## Arabidopsis thaliana TIC – Protein TIME FOR COFFEE

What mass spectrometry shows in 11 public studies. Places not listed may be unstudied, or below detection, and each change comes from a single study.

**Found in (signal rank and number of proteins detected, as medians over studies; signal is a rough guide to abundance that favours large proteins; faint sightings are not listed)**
  seedling; #3100 of 5000 (7 studies, 2300 to 4200)
  whole plant; #4700 of 10000 (1 study)
  root; #3800 of 6100 (2 studies, 2400 to 5200)

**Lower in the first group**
  carbon starvation vs control with carbon, in atg5 knockout — Arabidopsis thaliana plants — 2.3× (n=4)
  carbon starvation vs control with carbon, in atg7 knockout — Arabidopsis thaliana plants — 2.6× (n=4)